# Lysine--tRNA ligase (KARS1), Homo sapiens [Q15046] (entries 1 to 242 of 1211)

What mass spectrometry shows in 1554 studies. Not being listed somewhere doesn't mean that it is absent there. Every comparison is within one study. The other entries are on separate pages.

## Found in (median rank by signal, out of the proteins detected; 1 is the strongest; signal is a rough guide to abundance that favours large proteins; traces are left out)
mammary epithelial and breast cancer cell lines [rank 79 of 4300 (1 study)]
HLE-B3 cells [rank 89 of 4600 (1 study)]
JJN-3 cells [rank 130 of 8400 (1 study)]
1BR3-hTERT cells [rank 170 of 7400 (1 study)]
NCI-H1568 cells [rank 170 of 7200 (1 study)]
OECM-1 cells [rank 170 of 6700 (1 study)]
LS1034 cells [rank 180 of 7900 (1 study)]
BT-20 cells [rank 160 of 6000 (2 studies, 160 to 170)]
SiHa cells (Homo sapiens with Human papillomavirus type 16) [rank 130 of 3900 (1 study)]
T2 cells [rank 150 of 4700 (1 study)]
BT40 cells [rank 150 of 4600 (1 study)]
exocrine pancreas parenchyma [rank 110 of 2500 (1 study)]
SK-MEL-147 cells [rank 200 of 8000 (1 study)]
293T cells (Homo sapiens with Severe acute respiratory syndrome coronavirus 2) [rank 200 of 7600 (1 study)]
ERα-CALUX cells [rank 160 of 4700 (1 study)]
1321N1 cells [rank 240 of 11000 (1 study)]
SNU-423 cells [rank 200 of 6600 (1 study)]
SW620 cells [rank 180 of 5000 (6 studies, 66 to 290)]
NCI-H838 cells [rank 140 of 3100 (1 study)]
TEX cells [rank 210 of 6800 (1 study)]
testis [rank 160 of 3900 (2 studies, 120 to 200)]
SNU-C5 cells (Homo sapiens with Escherichia coli) [rank 260 of 9100 (1 study)]
NCI-H1975 cells [rank 200 of 5500 (2 studies, 190 to 220)]
U1 cells (Homo sapiens with Human immunodeficiency virus 1) [rank 220 of 6400 (1 study)]
cancer cell lines [rank 230 of 6900 (2 studies, 120 to 340)]
OCI-Ly1 cells [rank 240 of 7900 (1 study)]
kidney tubular epithelial cells [rank 270 of 9200 (1 study)]
Huh7 cells (Homo sapiens with SARS coronavirus) [rank 230 of 6500 (1 study)]
GSC456 glioblastoma stem cells [rank 250 of 7000 (1 study)]
JeKo-1 cells [rank 230 of 5500 (1 study)]
OKF6/TERT1 cells [rank 200 of 4100 (1 study)]
cultured cancer cells [rank 280 of 8300 (1 study)]
SNU-C5 cells [rank 280 of 8000 (1 study)]
Patu-T cells [rank 160 of 2800 (1 study)]
HFFF2 cells (Homo sapiens with Human betaherpesvirus 5) [rank 260 of 6800 (1 study)]
MCF7 and T47D cells [rank 280 of 7400 (1 study)]
MDA-MB-468 cells [rank 240 of 5600 (5 studies, 160 to 250)]
BLM cells [rank 290 of 7700 (1 study)]
Huh7 cells (Homo sapiens with MERS coronavirus) [rank 280 of 6900 (1 study)]
HaCaT cells (Homo sapiens with Human alphaherpesvirus 1) [rank 250 of 5800 (1 study)]
MEL202 R625G-DEG cells [rank 300 of 7900 (1 study)]
A673 cells [rank 260 of 5900 (2 studies, 200 to 330)]
SCaBER cells [rank 250 of 5400 (1 study)]
prostate tumor orthograft (Homo sapiens with Mus musculus) [rank 190 of 3000 (1 study)]
Kasumi-1 cells [rank 230 of 4500 (3 studies, 200 to 350)]
pericytes [rank 280 of 6500 (1 study)]
nasal mucosa [rank 220 of 4000 (1 study)]
H1792 cells [rank 190 of 2900 (1 study)]
NCI-H2030 cells [rank 270 of 5600 (2 studies, 190 to 360)]
N/TERT keratinocytes [rank 260 of 4700 (1 study)]
NT2-D1 cells [rank 260 of 4800 (1 study)]
lymphoblastoid cells [rank 220 of 3600 (2 studies, 220 to 230)]
tumor pericytes [rank 280 of 5600 (1 study)]
SW1990 cells [rank 320 of 7000 (1 study)]
LS180 cells [rank 400 of 11000 (1 study)]
NCH82 cells [rank 200 of 2600 (1 study)]
SKOV3-IP1 cells [rank 310 of 6300 (1 study)]
RC-K8 cells [rank 340 of 7800 (1 study)]
H1299 cells [rank 330 of 7300 (3 studies, 240 to 350)]
MOLT-4 cells [rank 290 of 5600 (2 studies, 260 to 320)]
KG-1 cells [rank 310 of 6000 (1 study)]
SU-DIPGXIII cells [rank 200 of 2600 (1 study)]
urothelial tumor cells [rank 240 of 3700 (1 study)]
HEL92.1.7 cells [rank 300 of 5800 (1 study)]
cytotrophoblast progenitor cells [rank 220 of 2900 (1 study)]
SW480 and SW620 cells [rank 240 of 3700 (1 study)]
A549-hACE2 cells (Homo sapiens with Severe acute respiratory syndrome coronavirus 2) [rank 330 of 6700 (1 study)]
HMy2.C1R cells [rank 360 of 7700 (1 study)]
SF188 cells [rank 210 of 2800 (1 study)]
A375 cells [rank 310 of 5600 (16 studies, middle half 260 to 390)]
WM239A cells [rank 350 of 7200 (1 study)]
HL-60 cells [rank 280 of 4600 (6 studies, 140 to 1900)]
A549-hACE2 cells [rank 340 of 6700 (1 study)]
BxPC-3 cells [rank 240 of 3300 (3 studies, 240 to 400)]
HFFF-TERT fibroblasts (Homo sapiens with Human betaherpesvirus 5) [rank 350 of 7000 (2 studies, 300 to 390)]
osteosarcoma cells [rank 350 of 7100 (1 study)]
CD34+ hematopoietic stem/progenitor cells [rank 350 of 7000 (1 study)]
lymphoma cell lines [rank 400 of 9100 (1 study)]
A549 cells (Homo sapiens with Human adenovirus C serotype 5) [rank 320 of 5600 (1 study)]
OCI-AML5 cells [rank 330 of 5900 (1 study)]
DKFZ-BT40 cells [rank 320 of 5600 (1 study)]
Panc 10.05 cells [rank 320 of 5500 (1 study)]
A-498 cells [rank 310 of 5300 (2 studies, 220 to 410)]
ABC-1 cells [rank 250 of 3300 (1 study)]
BT-474 cells [rank 330 of 5800 (4 studies, 160 to 800)]
RS4;11 cells [rank 330 of 5800 (1 study)]
KM12SM cells [rank 360 of 6700 (1 study)]
Hep3B2.1-7 cells [rank 350 of 6600 (1 study)]
differentiated neural progenitor cells [rank 340 of 5900 (1 study)]
Caco-2 cells (Homo sapiens with Severe acute respiratory syndrome coronavirus 2) [rank 310 of 5100 (4 studies, 170 to 400)]
SCC13 cells [rank 290 of 4400 (1 study)]
KG-1a cells [rank 340 of 6000 (1 study)]
bronchial epithelial cells (Homo sapiens with Severe acute respiratory syndrome coronavirus 2) [rank 320 of 5400 (1 study)]
A549 cells (Homo sapiens with Simian adenovirus Y25 with Severe acute respiratory syndrome coronavirus 2) [rank 360 of 6400 (1 study)]
Jurkat cells [rank 340 of 5900 (18 studies, middle half 270 to 430)]
SKM-1 cells [rank 350 of 6000 (1 study)]
giant cell tumor of bone cells [rank 380 of 7000 (1 study)]
SET-2 cells [rank 350 of 5900 (1 study)]
293T cells [rank 330 of 5400 (2 studies, 200 to 460)]
HUVEC-CS cells [rank 350 of 5900 (1 study)]
KBM-7 cells [rank 400 of 7500 (1 study)]
mesangial cells [rank 380 of 6800 (1 study)]
DU145 cells [rank 360 of 6200 (2 studies, 350 to 370)]
SD-1 cells [rank 350 of 5700 (1 study)]
iPSC-derived myoblasts [rank 350 of 5700 (1 study)]
THP-1 cells (Homo sapiens with Semliki Forest virus) [rank 330 of 4900 (1 study)]
Calu-3 cells (Homo sapiens with Severe acute respiratory syndrome coronavirus 2) [rank 400 of 7400 (4 studies, 220 to 900)]
SeAx cells [rank 280 of 3500 (1 study)]
PL-21 cells [rank 360 of 5700 (1 study)]
UPMD2 cells [rank 270 of 3200 (1 study)]
NB4 cells [rank 330 of 4900 (2 studies, 310 to 360)]
EOL-1 cells [rank 360 of 5900 (1 study)]
gastric cancer cell lines [rank 420 of 7500 (1 study)]
H4 neuroglioma cells [rank 280 of 3500 (1 study)]
T-ALL cells [rank 330 of 4800 (2 studies, 330 to 340)]
neuroblastoma cells [rank 250 of 2700 (2 studies, 240 to 260)]
A549 cells [rank 380 of 6200 (33 studies, middle half 330 to 550)]
LNCaP AI cells [rank 400 of 6700 (1 study)]
Ewing sarcoma cells [rank 410 of 7300 (1 study)]
PLB-985 cells [rank 370 of 5900 (1 study)]
A549-ACE2 cells (Homo sapiens with Severe acute respiratory syndrome coronavirus 2) [rank 370 of 5700 (3 studies, 300 to 620)]
C-28/I2 cells [rank 300 of 3800 (1 study)]
A549-ACE2 cells [rank 370 of 5700 (3 studies, 320 to 600)]
embryoid bodies [rank 420 of 7200 (1 study)]
KMS-34 cells [rank 340 of 4700 (1 study)]
bronchial epithelial cells (Homo sapiens with Severe acute respiratory syndrome-related coronavirus) [rank 360 of 5400 (1 study)]
TIG-3 cells [rank 400 of 6700 (1 study)]
iPSC-derived astrocytes (Homo sapiens with JC polyomavirus) [rank 430 of 7600 (1 study)]
C1R cells [rank 240 of 2200 (1 study)]
NB1 cells [rank 450 of 8300 (2 studies, 210 to 700)]
HCC1937 cells [rank 320 of 4100 (1 study)]
HT-1080 cells [rank 350 of 5000 (5 studies, 270 to 580)]
OCI-AML2 cells [rank 360 of 5200 (2 studies, 300 to 420)]
SUM159PT cells [rank 370 of 5600 (6 studies, 230 to 750)]
SU.86.86 cells [rank 450 of 7900 (1 study)]
hTERT RPE-1 cells [rank 420 of 7100 (3 studies, 360 to 830)]
pleura [rank 380 of 5500 (1 study)]
PL45 cells [rank 250 of 2500 (1 study)]
SNU-475 cells [rank 160 of 1000 (1 study)]
LP-1 cells [rank 460 of 8100 (1 study)]
LN-18 cells [rank 240 of 2300 (1 study)]
HepG2 cells [rank 390 of 5800 (21 studies, middle half 340 to 520)]
THP-1 macrophages (Homo sapiens with Vaccinia virus) [rank 430 of 7200 (1 study)]
PSN1 cells [rank 480 of 8900 (1 study)]
naive pluripotent stem cells [rank 340 of 4300 (1 study)]
U2OS cells [rank 360 of 4800 (20 studies, middle half 250 to 480)]
pericytes (Homo sapiens with Human immunodeficiency virus 1 with Severe acute respiratory syndrome coronavirus 2) [rank 410 of 6500 (1 study)]
GP2d cells [rank 410 of 6200 (1 study)]
MCF7 cells [rank 330 of 4100 (38 studies, middle half 260 to 400)]
HCT116 cells [rank 370 of 5100 (34 studies, middle half 310 to 480)]
SK-N-BE(2) cells [rank 420 of 6600 (2 studies, 340 to 500)]
RKO cells [rank 380 of 5200 (9 studies, middle half 370 to 510)]
Calu-3 cells [rank 450 of 7400 (2 studies, 330 to 570)]
placenta barrier model [rank 440 of 7000 (1 study)]
low-grade serous ovarian cancer cells [rank 300 of 3400 (1 study)]
PNT1A cells [rank 380 of 5300 (1 study)]
trophoblast stem cells [rank 380 of 5200 (2 studies, 370 to 380)]
B-ALL cells [rank 220 of 1800 (1 study)]
neural stem cells [rank 480 of 8400 (2 studies, 450 to 520)]
KM12L4a cells [rank 400 of 5600 (1 study)]
HFFF2 cells [rank 430 of 6700 (1 study)]
A431/CCKBR cells [rank 320 of 3500 (1 study)]
CD4+CCR6+ T cells [rank 380 of 5000 (1 study)]
OPM-2 cells [rank 480 of 8100 (1 study)]
SIG-M5 cells [rank 410 of 5800 (1 study)]
ML-2 cells [rank 410 of 5800 (1 study)]
BE(2)-C cells [rank 390 of 5400 (2 studies, 210 to 580)]
tumor [rank 420 of 6200 (1 study)]
bladder cancer cell lines [rank 370 of 4900 (1 study)]
UT-7 cells [rank 410 of 5900 (1 study)]
trophectoderm-like cells [rank 500 of 8600 (1 study)]
NLF cells [rank 320 of 3600 (1 study)]
PEER cells [rank 310 of 3400 (1 study)]
liver sinusoidal endothelial cells [rank 450 of 6800 (1 study)]
IGROV1 cells [rank 390 of 5200 (1 study)]
HPNE cells [rank 380 of 4900 (1 study)]
induced regulatory T cells [rank 320 of 3500 (1 study)]
U937 cells [rank 400 of 5400 (6 studies, 130 to 540)]
Huh7 cells [rank 450 of 6900 (13 studies, middle half 260 to 560)]
OV81.2 cells [rank 460 of 7200 (1 study)]
HFFF-TERT fibroblasts [rank 450 of 6900 (2 studies, 420 to 480)]
pluripotent stem cells [rank 410 of 5600 (1 study)]
A431 cells [rank 430 of 6200 (4 studies, 290 to 700)]
LM2 cells [rank 470 of 7400 (1 study)]
AsPC-1 cells [rank 350 of 4000 (3 studies, 260 to 440)]
A549 cells (Homo sapiens with Influenza B virus) [rank 400 of 5300 (1 study)]
OCI-AML3 cells [rank 360 of 4300 (3 studies, 260 to 420)]
HPB-ALL cells [rank 320 of 3200 (1 study)]
exocrine pancreas [rank 420 of 5800 (2 studies, 410 to 440)]
HAP1 cells [rank 470 of 7000 (12 studies, middle half 340 to 550)]
iPSC-derived neural stem cells (Homo sapiens with Zika virus) [rank 220 of 1500 (1 study)]
astrocytes (Homo sapiens with Human immunodeficiency virus 1 with Severe acute respiratory syndrome coronavirus 2) [rank 420 of 5600 (1 study)]
HFFF-TERT fibroblasts (Homo sapiens with Vaccinia virus) [rank 470 of 6900 (2 studies, 440 to 490)]
choroid plexus organoids [rank 450 of 6300 (1 study)]
SH-SY5Y cells [rank 470 of 7100 (16 studies, middle half 380 to 600)]
H1688 cells [rank 260 of 2200 (1 study)]
Ramos cells [rank 380 of 4500 (5 studies, 170 to 570)]
urothelial tumoroids [rank 350 of 3800 (1 study)]
K562 cells [rank 440 of 5800 (23 studies, middle half 340 to 550)]
ovarian clear cell carcinoma cells [rank 450 of 6100 (1 study)]
lung microvascular endothelial cells [rank 390 of 4600 (1 study)]
ACH-3P cells [rank 290 of 2600 (1 study)]
synovial membrane [rank 480 of 7000 (1 study)]
astrocytes (Homo sapiens with Severe acute respiratory syndrome coronavirus 2) [rank 430 of 5600 (1 study)]
Huh7 cells (Homo sapiens with Severe acute respiratory syndrome coronavirus 2) [rank 450 of 5900 (2 studies, 120 to 770)]
LM3 cells [rank 420 of 5300 (1 study)]
iPSC-derived neural cells [rank 530 of 8300 (1 study)]
PC-3 and PC-3M cells [rank 300 of 2600 (1 study)]
KM12C cells [rank 480 of 6800 (1 study)]
cervical squamous cell carcinoma cells [rank 470 of 6300 (1 study)]
iPSC-derived neuronal cells [rank 510 of 7600 (1 study)]
UM-UC-3 cells [rank 380 of 4100 (2 studies, 260 to 500)]
pericytes (Homo sapiens with Severe acute respiratory syndrome coronavirus 2) [rank 480 of 6500 (1 study)]
SW480 cells [rank 470 of 6500 (9 studies, middle half 340 to 760)]
HUVEC [rank 460 of 6000 (7 studies, 250 to 940)]
induced pluripotent stem cells [rank 490 of 7000 (20 studies, middle half 380 to 580)]
MCF7-TR cells [rank 210 of 1300 (1 study)]
SK-OV-3 cells [rank 400 of 4400 (4 studies, 380 to 490)]
activated CD4+ T cells [rank 350 of 3400 (1 study)]
DKFZ-BT66 cells [rank 450 of 5700 (1 study)]
EA.hy926 cells [rank 530 of 7900 (2 studies, 320 to 740)]
SW1710 cells [rank 300 of 2500 (1 study)]
HepAD38 cells [rank 400 of 4400 (1 study)]
CCRF-CEM cells [rank 360 of 3600 (1 study)]
NBL-S cells [rank 380 of 3900 (1 study)]
KYSE-270 cells [rank 550 of 8300 (1 study)]
RPMI-8226 cells [rank 420 of 4900 (3 studies, 200 to 470)]
HBEC3-KT cells [rank 410 of 4600 (1 study)]
Capan-2 cells [rank 300 of 2400 (3 studies, 290 to 330)]
dermal lymphatic endothelial cells [rank 410 of 4600 (1 study)]
pancreatic neuroendocrine neoplasm [rank 510 of 7000 (1 study)]
T47D cells [rank 400 of 4300 (8 studies, middle half 280 to 470)]
RCC4 cells [rank 480 of 6300 (1 study)]
A549 cells (Homo sapiens with Influenza A virus) [rank 510 of 7100 (4 studies, 300 to 800)]
BT-549 cells [rank 470 of 5900 (4 studies, 210 to 1000)]
JHOC-5 cells [rank 510 of 6900 (2 studies, 360 to 660)]
Caco-2 cells [rank 410 of 4500 (7 studies, 190 to 880)]
MDA-MB-231-LM2 cells [rank 460 of 5600 (1 study)]
MIA PaCa-2 cells [rank 440 of 5100 (13 studies, middle half 280 to 470)]
urothelial cells (Homo sapiens with BK polyomavirus) [rank 530 of 7500 (1 study)]
valve interstitial cells [rank 540 of 7600 (1 study)]
AC16 cells (Homo sapiens with Severe acute respiratory syndrome coronavirus 2) [rank 410 of 4400 (1 study)]